## Staphylococcus aureus ribD – Riboflavin biosynthesis protein RibD

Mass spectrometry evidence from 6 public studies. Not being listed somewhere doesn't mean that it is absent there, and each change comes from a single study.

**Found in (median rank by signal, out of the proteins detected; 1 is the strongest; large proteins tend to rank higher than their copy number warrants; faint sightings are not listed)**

  cultured cells  no. 1000 of 1500 (1 study)

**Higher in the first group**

  Stk1 (pknB) disruption vs control sdrE disruption [Staphylococcus aureus USA300 JE2 transposon mutants grown overnight in Todd Hewitt broth]: 1.7-fold (n=4)
  crizotinib (0.5x MIC, 2 h) vs untreated [S. aureus Newman cultured in TSB]: 3.7-fold (n=3)
  500 µM 2,2-dipyridyl (6 h) vs untreated [Staphylococcus aureus USA300 LAC wild-type cells grown in TSB]: 2.6-fold (n=3)
  6 µM L15 (5 h) vs DMSO [Staphylococcus aureus USA300 Lac (JE2) cells]: 7.5-fold (n=4)
  6 h vs 3 h of growth [cells of Staphylococcus aureus USA300 LAC grown in TSB]: 4.5-fold (n=4)
  16 h vs 3 h of growth [cells of Staphylococcus aureus USA300 LAC grown in TSB]: 2.1-fold (n=4)
  growth on bovine serum vs growth on BHI [Staphylococcus aureus JE2 (MRSA) cultures grown on agar]: quantified only in Serum (n=5)

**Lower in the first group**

  growth in milk vs growth on bovine serum [Staphylococcus aureus JE2 (MRSA) cultures grown on agar]: quantified only in Serum (n=5)